LOC107050229 Glucosylceramidase in Gallus gallus

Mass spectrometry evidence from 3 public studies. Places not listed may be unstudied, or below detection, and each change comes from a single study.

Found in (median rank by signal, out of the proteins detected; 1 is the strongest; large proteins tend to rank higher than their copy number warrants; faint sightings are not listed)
* brain [#1300 of 6300 (1 study)]
* chondrogenic micromass culture [#3500 of 5900 (1 study)]

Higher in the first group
* day 15 vs day 1 of chondrogenic culture — chondrogenic micromass cultures from chicken embryonic limb bud chondroprogenitor cells — 2.7x (n=3)
* day 6 vs day 1 of chondrogenic culture — chondrogenic micromass cultures from chicken embryonic limb bud chondroprogenitor cells — 2.7x (n=3)

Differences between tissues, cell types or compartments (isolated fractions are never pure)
* migrasomes (collagen) vs cell body — Gallus gallus embryo cells — 2.3x higher (n=3)
* migrasomes (trypsin) vs cell body — Gallus gallus embryo cells — 2.2x higher (n=2)